Proteome of the formatotrophic Escherichia coli strain K4e [1-227 of 1366]

K4e is an Escherichia coli strain engineered to grow on formate as its sole carbon and energy source. It uses the reductive glycine pathway, in which the glycine cleavage system runs in reverse, together with an NAD-dependent formate dehydrogenase from Pseudomonas that supplies NADH.

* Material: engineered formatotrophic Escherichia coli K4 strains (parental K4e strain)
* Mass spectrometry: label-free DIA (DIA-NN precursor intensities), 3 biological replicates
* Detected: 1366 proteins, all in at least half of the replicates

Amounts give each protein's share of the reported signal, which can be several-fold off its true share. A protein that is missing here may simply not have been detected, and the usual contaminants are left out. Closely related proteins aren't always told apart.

Glutamate decarboxylase beta (gadB) [YWDVELR]: 6%; Elongation factor Tu 1 (tufA) [ILELAGFLDSYIPEPER]: 4.8%; Chaperone protein ClpB (clpB) [VFVAEPSVEDTIAILR]: 2.2%; Chaperone protein DnaK (dnaK) [LESLVEDLVNR]: 1.9%; 60 kDa chaperonin (groL) [AAVEEGVVAGGGVALIR]: 1.8%; Glycine dehydrogenase (decarboxylating) (gcvP) [FFVASDVHPQTLDVVR]: 1.8%; DNA protection during starvation protein (dps) [DDDTADILTAASR]: 1.5%; Aminomethyltransferase (gcvT) [VPEGIGETAIVQIR]: 1.3%; Formate acetyltransferase 1 (pflB) [VDDLAVDLVER]: 1.2%; Outer membrane protein A (ompA) [LGYPITDDLDIYTR]: 1.2%; Aldehyde-alcohol dehydrogenase (adhE) [AVTNVAELNALVER]: 1.1%.
D-tagatose-1,6-bisphosphate aldolase subunit GatY (gatY) [SVMIDASHLPFAQNISR]: 1%; Elongation factor G (fusA) [IATDPFVGNLTFFR]: 0.93%; Alkyl hydroperoxide reductase subunit C (ahpC) [YAMIGDPTGALTR]: 0.91%; Adenylosuccinate synthetase (purA) [TGWLDTVAVR]: 0.84%; L-serine dehydratase 1 (sdaA) [GMNTEGVLPGPLR]: 0.78%; D-tagatose-1,6-bisphosphate aldolase subunit GatZ (gatZ) [VGPALTFALR]: 0.77%; Glyceraldehyde-3-phosphate dehydrogenase A (gapA) [VPTPNVSVVDLTVR]: 0.68%; Outer membrane protein slp (slp) [QSGFLDPVNYR]: 0.66%; Chaperone protein HtpG (htpG) [GLIDSSDLPLNVSR]: 0.62%; Enolase (eno) [AVAAVNGPIAQALIGK]: 0.62%; DNA-directed RNA polymerase subunit beta' (rpoC) [VTAEDVLKPGTADILVPR]: 0.57%.
Malate dehydrogenase (mdh) [LFGVTTLDIIR]: 0.54%; Lactaldehyde dehydrogenase (aldA) [IVDEIGLPR]: 0.52%; 2,3-bisphosphoglycerate-dependent phosphoglycerate mutase (gpmA) [GFAVTPPELTK]: 0.52%; Transaldolase A (talA) [LIPPSQTFPR]: 0.51%; Glycine--tRNA ligase beta subunit (glyS) [TFLVEIGTEELPPK]: 0.49%; Universal stress protein A (uspA) [HILIAVDLSPESK]: 0.47%; DNA-directed RNA polymerase subunit beta (rpoB) [LSALVEIYR]: 0.47%; Probable glutamate/gamma-aminobutyrate antiporter (gadC) [ANTGVTLEPINSQNAPK]: 0.47%; 5-methyltetrahydropteroyltriglutamate--homocysteine methyltransferase (metE) [DGSVDIDTLFR]: 0.43%; Malate synthase A (aceB) [VIDGQINLR]: 0.42%; Pyruvate dehydrogenase E1 component (aceE) [LVPIIADEAR]: 0.42%.
Succinyl-CoA ligase (sucC) [VALDPLTGPMPYQGR]: 0.41%; Isocitrate dehydrogenase (icd) [EEFGGELIDGGPWLK]: 0.4%; Serine hydroxymethyltransferase (glyA) [SPFVTSGIR]: 0.4%; Catalase-peroxidase (katG) [ADLVFGSNSVLR]: 0.39%; Cysteine synthase A (cysK) [VIGITNEEAISTAR]: 0.37%; Phosphoenolpyruvate carboxykinase (pckA) [DALLENVTVR]: 0.37%; Aconitate hydratase 1 (acnA) [DIWPSAQEIAR]: 0.37%; Alkyl hydroperoxide reductase subunit F (ahpF) [ELLAEIAELSDK]: 0.37%; Pyruvate kinase I (pykF) [LDAPLIVVATQGGK]: 0.37%; Aconitate hydratase 2 (acnB) [LWVAPPTR]: 0.36%; Phosphoglycerate kinase (pgk) [VLPAVAMLEER]: 0.34%.
S-adenosylmethionine synthase (metK) [VPSEQLTLLVR]: 0.34%; 30S ribosomal protein S1 (rpsA) [GATVELADGVEGYLR]: 0.32%; Outer membrane protein C (ompC) [INLLDDNQFTR]: 0.32%; Superoxide dismutase (sodA) [EFWNVVNWDEAAAR]: 0.31%; Periplasmic dipeptide transport protein (dppA) [IGTTEVIPGLAEK]: 0.3%; Ketol-acid reductoisomerase (ilvC) [DSGLDISYALR]: 0.3%; ATP synthase subunit alpha (atpA) [GPLDHDGFSAVEAIAPGVIER]: 0.3%; Transketolase 2 (tktB) [ESVLPSNVAAR]: 0.29%; 10 kDa chaperonin (groS) [VGDIVIFNDGYGVK]: 0.29%; 50S ribosomal protein L5 (rplE) [LITIAVPR]: 0.28%; Formate dehydrogenase (YLESNGHTLVVTSDKDGPDSVFER): 0.28%.
Trigger factor (tig) [FGVEDGSVEGLR]: 0.27%; Citrate synthase (gltA) [HIPEFVR]: 0.27%; Elongation factor Ts (tsf) [IGENINIR]: 0.27%; DNA-directed RNA polymerase subunit alpha (rpoA) [VTLEPLER]: 0.26%; Formate dehydrogenase (GGWNIADCVSHAYDLEAMHVGTVAAGR): 0.26%; ATP-dependent protease ATPase subunit HslU (hslU) [ILDVLIPPAK]: 0.26%; Uncharacterized protein YgaU (ygaU) [IYPGQVLR]: 0.26%; Succinyl-CoA ligase (sucD) [GGTTHLGLPVFNTVR]: 0.26%; 30S ribosomal protein S4 (rpsD) [AALELAEQR]: 0.26%; Glucose-6-phosphate isomerase (pgi) [VFEGNRPTNSILLR]: 0.25%; Transaldolase B (talB) [NIGEILELAGCDR]: 0.25%.
3-keto-L-gulonate-6-phosphate decarboxylase UlaD (ulaD) [LIAEEVDIIEVGTILCVGEGVR]: 0.24%; ATP synthase subunit beta (atpD) [YTLAGTEVSALLGR]: 0.24%; Pyruvate dehydrogenase [ubiquinone] (poxB) [GLDDLAKPSEK]: 0.24%; 50S ribosomal protein L9 (rplI) [VANLGSLGDQVNVK]: 0.24%; 50S ribosomal protein L6 (rplF) [APVVVPAGVDVK]: 0.24%; Alanine--tRNA ligase (alaS) [GGGRPDMAQAGGTDAAALPAALASVK]: 0.24%; Curved DNA-binding protein (cbpA) [ESILLTIPPGSQAGQR]: 0.23%; Fructose-bisphosphate aldolase class 1 (fbaB) [AGGMGLILGR]: 0.23%; Aldehyde dehydrogenase B (aldB) [ALVQESIYER]: 0.23%; Catalase HPII (katE) [VVAILLNDEVR]: 0.22%; 2-oxoglutarate dehydrogenase E1 component (sucA) [FLSELTAAEGLER]: 0.22%.
DNA-binding protein HU-alpha (hupA) [TQLIDVIAEK]: 0.22%; Aspartate aminotransferase (aspC) [NYLGIDGIPEFGR]: 0.22%; 50S ribosomal protein L2 (rplB) [AGDQIQSGVDAAIKPGNTLPMR]: 0.22%; Polyribonucleotide nucleotidyltransferase (pnp) [IPGSFFR]: 0.22%; Cysteine desulfurase IscS (iscS) [LPIDLSQLK]: 0.21%; Peroxiredoxin OsmC (osmC) [SEVAVPGIDASTFDGIIQK]: 0.21%; 30S ribosomal protein S7 (rpsG) [WIVEAAR]: 0.21%; Isoleucine--tRNA ligase (ileS) [DLVESVMQR]: 0.2%; Aspartate--tRNA ligase (aspS) [LTMLLTGTDNIR]: 0.2%; Enamine/imine deaminase (ridA) [TGEVPADVAAQAR]: 0.2%; Phosphoenolpyruvate synthase (ppsA) [LFIVQAR]: 0.2%.
50S ribosomal protein L1 (rplA) [VVGQLGQVLGPR]: 0.2%; Phosphoenolpyruvate carboxylase (ppc) [LPVEFVPVR]: 0.2%; NAD(P) transhydrogenase subunit alpha (pntA) [VIGYTDLPGR]: 0.2%; Aldehyde reductase YahK (yahK) [ALGADEVVNSR]: 0.2%; Formate dehydrogenase (NYLPSHEWAR): 0.19%; NADP-dependent malic enzyme (maeB) [DLALAYSPGVAAPCLEIEKDPLK]: 0.19%; 3-oxoacyl-[acyl-carrier-protein] synthase 1 (fabB) [LDTTGLIDR]: 0.18%; Dihydrolipoyl dehydrogenase (lpdA) [YDAVLVAIGR]: 0.18%; Protease 7 (ompT) [VYVEGAWNR]: 0.18%; Succinate dehydrogenase flavoprotein subunit (sdhA) [LPGILELSR]: 0.18%; Oligopeptidase A (prlC) [LVAVVPSPSWGR]: 0.17%.
DNA-binding protein HU-beta (hupB) [IAAGADISK]: 0.17%; 50S ribosomal protein L4 (rplD) [SILSELVR]: 0.17%; 30S ribosomal protein S3 (rpsC) [VVADIAGVPAQINIAEVR]: 0.17%; Dihydrolipoyllysine-residue acetyltransferase component of pyruvate dehydrogenase complex (aceF) [FGEIEEVELGR]: 0.17%; Phosphoenolpyruvate-protein phosphotransferase (ptsI) [VLGFITDAGGR]: 0.17%; Translation initiation factor IF-2 (infB) [DNVVIYEGELESLR]: 0.17%; Asparagine--tRNA ligase (asnS) [VSTLDLENLPR]: 0.17%; Thiol peroxidase (tpx) [VLNIFPSIDTGVCAASVR]: 0.16%; 50S ribosomal protein L22 (rplV) [LVADLIR]: 0.16%; Lysine--tRNA ligase (lysS) [YLDLISNDESR]: 0.16%; Proline--tRNA ligase (proS) [NVVAGDPSPDGQGR]: 0.16%.
Phosphoserine aminotransferase (serC) [NIGPAGLTIVIVR]: 0.16%; 50S ribosomal protein L10 (rplJ) [QAIVAEVSEVAK]: 0.16%; Triosephosphate isomerase (tpiA) [QIDAVLK]: 0.16%; Glucose-specific phosphotransferase enzyme IIA component (crr) [LSGSVTVGETPVIR]: 0.16%; L-ribulose-5-phosphate 4-epimerase UlaF (ulaF) [AADMVVVDMSGK]: 0.16%; 30S ribosomal protein S10 (rpsJ) [GPIPLPTR]: 0.16%; 6-phosphogluconate dehydrogenase, decarboxylating (gnd) [AAVLPANLIQAQR]: 0.16%; Aerobic respiration control protein ArcA (arcA) [ILGLEIGADDYITKPFNPR]: 0.15%; Ribose-phosphate pyrophosphokinase (prs) [VVADFLSSVGVDR]: 0.15%; Phosphopentomutase (deoB) [GPLNLPNLTR]: 0.15%; Protein translocase subunit SecA (secA) [GEVLENLIPEAFAVVR]: 0.15%.
30S ribosomal protein S5 (rpsE) [AYGSTNPINVVR]: 0.15%; Dihydrolipoyllysine-residue succinyltransferase component of 2-oxoglutarate dehydrogenase complex (sucB) [ESAPAAAAPAAQPALAAR]: 0.14%; 50S ribosomal protein L13 (rplM) [LATELAR]: 0.14%; ADP-L-glycero-D-manno-heptose-6-epimerase (hldD) [AESFQAVADATLAYHK]: 0.14%; Quinone oxidoreductase 1 (qorA) [AIGINFIDTYIR]: 0.14%; D-methionine-binding lipoprotein MetQ (metQ) [IVELEAPQLPR]: 0.14%; Inosine-5'-monophosphate dehydrogenase (guaB) [LVPEGIEGR]: 0.14%; 2-isopropylmalate synthase (leuA) [STLDEVIER]: 0.14%; 50S ribosomal protein L17 (rplQ) [LFNELGPR]: 0.14%; Outer membrane protein X (ompX) [SVDVGTWIAGVGYR]: 0.14%; 30S ribosomal protein S13 (rpsM) [AILAAAGIAEDVK]: 0.14%.
50S ribosomal protein L25 (rplY) [MFTINAEVR]: 0.14%; GTP-binding protein TypA/BipA (typA) [LDYVIPSR]: 0.14%; Phosphate acetyltransferase (pta) [IVLPEGDEPR]: 0.13%; 30S ribosomal protein S2 (rpsB) [ILFVGTK]: 0.13%; 30S ribosomal protein S8 (rpsH) [SMQDPIADMLTR]: 0.13%; Periplasmic oligopeptide-binding protein (oppA) [KPITDLGVK]: 0.13%; Phenylalanine--tRNA ligase beta subunit (pheT) [VAVATIGAVLPGDFK]: 0.13%; Serine--tRNA ligase (serS) [LGALEER]: 0.13%; Bifunctional aspartokinase/homoserine dehydrogenase 1 (thrA) [FGGTSVANAER]: 0.13%; 3-hydroxydecanoyl-[acyl-carrier-protein] dehydratase (fabA) [EDLLASGR]: 0.13%; Acetolactate synthase isozyme 1 large subunit (ilvB) [AAAPAFSEESIR]: 0.13%.
50S ribosomal protein L3 (rplC) [VTVQSLDVVR]: 0.13%; GMP synthase [glutamine-hydrolyzing] (guaA) [LNEAEQVLDMFGDHFGLNIVHVPAEDR]: 0.13%; Inorganic pyrophosphatase (ppa) [SLLNVPAGK]: 0.13%; Phosphoribosylformylglycinamidine synthase (purL) [APVALLDFAASAR]: 0.13%; Pyruvate kinase II (pykA) [IVTTLGPATDR]: 0.13%; Molybdenum cofactor biosynthesis protein B (moaB) [MLSFEEIGTSTLQSR]: 0.13%; Fructose-bisphosphate aldolase class 2 (fbaA) [IFDFVKPGVITGDDVQK]: 0.12%; Protein GrpE (grpE) [FINELLPVIDSLDR]: 0.12%; Uncharacterized ABC transporter ATP-binding protein YjjK (yjjK) [VLEVSNLR]: 0.12%; 50S ribosomal protein L7/L12 (rplL) [TEFDVILK]: 0.12%; Methionine--tRNA ligase (metG) [SVVSGATPVMR]: 0.12%.
Valine--tRNA ligase (valS) [IIDGAELLIPMAGLINK]: 0.12%; Enoyl-[acyl-carrier-protein] reductase (fabI) [VNAISAGPIR]: 0.12%; Glycine--tRNA ligase alpha subunit (glyQ) [EAQQLLALENPLPLPAYER]: 0.12%; tRNA-modifying protein YgfZ (ygfZ) [VLLGVAGFQAR]: 0.12%; Aminopeptidase N (pepN) [TVVTAVSQAVR]: 0.12%; Glucose-6-phosphate 1-dehydrogenase (zwf) [LLPSLYQLEK]: 0.12%; Carbamoyl-phosphate synthase large chain (carB) [LIVIEMNPR]: 0.12%; Succinate dehydrogenase iron-sulfur subunit (sdhB) [IVIRPLPGLPVIR]: 0.12%; Peptidase B (pepB) [AVDLISNVAGDR]: 0.12%; ATP-dependent zinc metalloprotease FtsH (ftsH) [ALGVTFFLPEGDAISASR]: 0.11%; Leucine--tRNA ligase (leuS) [NYTIGDVIAR]: 0.11%.
Superoxide dismutase (sodB) [SLEEIIR]: 0.11%; Leu/Ile/Val-binding protein (livJ) [GYQLILR]: 0.11%; Glutamate decarboxylase alpha (gadA) [AISTIAESK]: 0.11%; 50S ribosomal protein L19 (rplS) [LQAFEGVVIAIR]: 0.11%; NAD(P)H dehydrogenase (quinone) (wrbA) [RVPETMPPQLFEK]: 0.11%; 50S ribosomal protein L11 (rplK) [TPPAAVLLK]: 0.11%; Transketolase 1 (tktA) [VVSMPSTDAFDK]: 0.11%; Thiosulfate-binding protein (cysP) [ADVVTYNQVTDVQILHDK]: 0.11%; cAMP-activated global transcriptional regulator CRP (crp) [VGNLAFLDVTGR]: 0.11%; Uncharacterized protein YeaG (yeaG) [NEIVNFVLR]: 0.11%; 50S ribosomal protein L15 (rplO) [VEGGVVDLNTLK]: 0.11%.
UPF0234 protein YajQ (yajQ) [GIEGSSLDVPENIVHSGK]: 0.11%; 30S ribosomal protein S11 (rpsK) [QGNALGWATAGGSGFR]: 0.11%; Glutamine-binding periplasmic protein (glnH) [NVDLALAGITITDER]: 0.11%; Putative acyl-CoA dehydrogenase AidB (aidB) [YDSHLLPGGQK]: 0.11%; Septum site-determining protein MinD (minD) [LVGVIPEDQSVLR]: 0.11%; Rod shape-determining protein MreB (mreB) [GQGIVLNEPSVVAIR]: 0.11%; 4-aminobutyrate aminotransferase GabT (gabT) [ILVPLTIEDAQIR]: 0.1%; NH(3)-dependent NAD(+) synthetase (nadE) [EAGIELSDFVR]: 0.1%; 30S ribosomal protein S9 (rpsI) [ALMEYDESLR]: 0.1%; Glutamate synthase (gltB) [PGEGGQLPGDK]: 0.1%; Sulfite reductase (cysI) [VATTDEEPILGQTYLPR]: 0.1%.
NAD(P) transhydrogenase subunit beta (pntB) [EITAEETAELLK]: 0.1%; 2,3,4,5-tetrahydropyridine-2,6-dicarboxylate N-succinyltransferase (dapD) [VGINELLR]: 0.1%; 3-isopropylmalate dehydratase large subunit (leuC) [IFIEAGFEWR]: 0.1%; 50S ribosomal protein L18 (rplR) [VQALADAAR]: 0.1%; NADH-quinone oxidoreductase subunit C/D (nuoC) [TPSFAHLQQIPAAIR]: 0.1%; Alcohol dehydrogenase YqhD (yqhD) [FAEGILLTLIEDGPK]: 0.1%; Purine nucleoside phosphorylase DeoD-type (deoD) [IALESVLLGDKE]: 0.099%; 50S ribosomal protein L14 (rplN) [IFGPVTR]: 0.099%; Transcription termination factor Rho (rho) [VLDLASPIGR]: 0.098%; Glutaredoxin-2 (grxB) [SPAIEEWLR]: 0.098%; Leucine-responsive regulatory protein (lrp) [LLGETLLR]: 0.098%.
Transcription termination/antitermination protein NusA (nusA) [ELLEIEGLDEPTVEALR]: 0.098%; Bacterioferritin (bfr) [ILFLEGLPNLQDLGK]: 0.097%; Ribosome-recycling factor (frr) [VPLPPLTEER]: 0.097%; DNA gyrase subunit A (gyrA) [ITAILPVTEFEEGVK]: 0.096%; Histidine--tRNA ligase (hisS) [LPIVEQTPLFK]: 0.095%; Cystine-binding periplasmic protein (fliY) [IDAILVDR]: 0.094%; Threonine--tRNA ligase (thrS) [DLGSMDVNEVIEK]: 0.094%; Aspartate-semialdehyde dehydrogenase (asd) [ELTPAAVTGTLTTPVGR]: 0.093%; Outer membrane protein F (ompF) [YDANNIYLAANYGETR]: 0.092%; 3-isopropylmalate dehydrogenase (leuB) [ANVLQSSILWR]: 0.092%; DNA-binding protein H-NS (hns) [LEVVVNER]: 0.091%.
Acid stress chaperone HdeB (hdeB) [GGDTVTLNETDLTQIPK]: 0.09%; Peptidoglycan-associated lipoprotein (pal) [LQMQQLQQNNIVYFDLDKYDIR]: 0.089%; Aspartate carbamoyltransferase catalytic chain (pyrB) [HIISINDLSR]: 0.089%; Multidrug resistance protein MdtE (mdtE) [AIGDQWVVTSGLQAGDR]: 0.089%; NADH-quinone oxidoreductase subunit G (nuoG) [GADVGITMIAR]: 0.087%; D-galactose-binding periplasmic protein (mglB) [ALAINLVDPAAAGTVIEK]: 0.087%; 50S ribosomal protein L24 (rplX) [VIVEGINLVK]: 0.087%; Succinate-semialdehyde dehydrogenase (gabD) [EETFGPLAPLFR]: 0.086%; 50S ribosomal protein L28 (rpmB) [GIDTVLAELR]: 0.085%; Osmotically-inducible lipoprotein E (osmE) [DQFVQPVVK]: 0.084%; Cytosol non-specific dipeptidase (pepD) [NLALLLDSVANDK]: 0.083%.
Ribonuclease E (rne) [AAPATPAAPAQPGLLSR]: 0.083%; Uncharacterized protein YhjG (yhjG) [LADLGPLIGVDSGK]: 0.082%; Glutathione reductase (gor) [FNWETLIASR]: 0.082%; NADP-specific glutamate dehydrogenase (gdhA) [NALTTLPMGGGK]: 0.081%; 3-methyl-2-oxobutanoate hydroxymethyltransferase (panB) [NFLAETGDIR]: 0.081%; Peptide chain release factor 2 (prfB) [MFEINPVNNR]: 0.081%; Stringent starvation protein A (sspA) [DNPPQDLIDLNPNQSVPTLVDR]: 0.081%.

Glycine dehydrogenase GcvP and aminomethyltransferase GcvT are among the most abundant proteins, as expected for the reductive glycine pathway. Glutamate decarboxylase GadB tops the list, pointing to active acid-stress responses. Values are each protein's share of the total measured signal, not absolute amounts.